# Mus musculus C-C chemokine receptor type 6 (Ccr6) [O54689]

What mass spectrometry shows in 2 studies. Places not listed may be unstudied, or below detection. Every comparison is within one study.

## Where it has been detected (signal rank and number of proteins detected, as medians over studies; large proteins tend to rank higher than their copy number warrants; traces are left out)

B cells — rank 5100 of 7500 (1 study)

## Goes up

anti-CD40 (40 h) vs naive — B cells purified from lymph nodes of adult C57BL/6 mice — 2.3x (n=3)
anti-IgM (40 h) vs naive — B cells purified from lymph nodes of adult C57BL/6 mice — 4.6x (n=3)
anti-IgM + anti-CD40 (40 h) vs naive — B cells purified from lymph nodes of adult C57BL/6 mice — 2.4x (n=3)

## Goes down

activated vs naive — primary B cells from mouse lymph nodes — quantified only in Naive (n=3)
LPS and IL-4 (24 h) vs naive — CD19+ B cells sorted from lymph nodes of adult C57BL/6 mice — quantified only in naive (n=3)
TLR9 ligand added vs none, in wild-type B cells stimulated with anti-IgM and anti-CD40 — splenic CD23+ B cells from mice, purified and stimulated in vitro — 2.5x (n=4)
TLR9 ligand added vs none, in Rock1 knockout B cells stimulated with anti-IgM and anti-CD40 — splenic CD23+ B cells from mice, purified and stimulated in vitro — 2.5x (n=4)
anti-CD40 + IL-4 (40 h) vs naive — B cells purified from lymph nodes of adult C57BL/6 mice — 4.9x (n=3)
anti-IgM + anti-CD40 + IL-4 (40 h) vs naive — B cells purified from lymph nodes of adult C57BL/6 mice — quantified only in naive (n=3)
anti-IgM + IL-4 (40 h) vs naive — B cells purified from lymph nodes of adult C57BL/6 mice — quantified only in naive (n=3)